**Wnt5a Protein Wnt-5a in Rattus norvegicus**

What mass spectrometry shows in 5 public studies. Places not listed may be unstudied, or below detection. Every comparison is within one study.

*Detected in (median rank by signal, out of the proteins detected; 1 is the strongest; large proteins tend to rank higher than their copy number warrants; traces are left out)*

- primitive heart tube — no. 4300 of 7100 (1 study)
- bone marrow mesenchymal stromal cells — no. 4800 of 7300 (1 study)

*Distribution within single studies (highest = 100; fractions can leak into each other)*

- angiotumoroids 100, tumor cell spheroids 70, microvascular fragment spheroids 29

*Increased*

- angiotumoroid (tumor cells plus microvascular fragments) vs microvascular fragment spheroid [angiotumoroids of primary rat breast tumor cells co-cultured with adipose-derived microvascular fragments in low-attachment culture vs spheroids of rat adipose-derived microvascular fragments grown in low-attachment culture]: 3.3-fold (n=4)
- 3D spheroid culture vs 2D monolayer culture [primary cells from DMBA-induced mammary tumours of female Wistar rats, expanded in culture]: 3.4-fold (n=5)

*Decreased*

- 3 days of differentiation vs undifferentiated myoblasts [membrane-enriched fraction of rat L6 myoblast cell line differentiated into myotubes]: 1.9-fold (n=3)